== NOP2B (26S rRNA (cytosine-C(5))-methyltransferase NOP2B), Arabidopsis thaliana [Q8VYM6] ==

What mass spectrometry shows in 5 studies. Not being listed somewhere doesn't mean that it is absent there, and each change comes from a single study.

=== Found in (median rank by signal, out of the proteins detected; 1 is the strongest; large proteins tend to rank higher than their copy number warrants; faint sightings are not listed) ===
cell suspension culture	#2400 of 4800 (1 study)

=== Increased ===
Arabidopsis thaliana suspension cell cultures; phosphite vs phosphate-starved: 1.5× (n=4)
leaves of mature rosette of Arabidopsis thaliana; ciaf1-1 mutant vs wild type Col-0: 1.4× (n=2)

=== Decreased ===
Arabidopsis thaliana cell suspension cultures; light-grown vs dark-grown: 1.9× (n=4)
Arabidopsis thaliana plants; nitrogen starvation vs control with nitrogen, in atg7 knockout: quantified only in atg7 control (n=4)

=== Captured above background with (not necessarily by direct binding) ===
anti-FLAG immunoprecipitates from crosslinked nuclei of Arabidopsis thaliana seedlings; VRN1-FLAG line #37 IP vs IP in wild type without the transgene: 8.6× (n=2)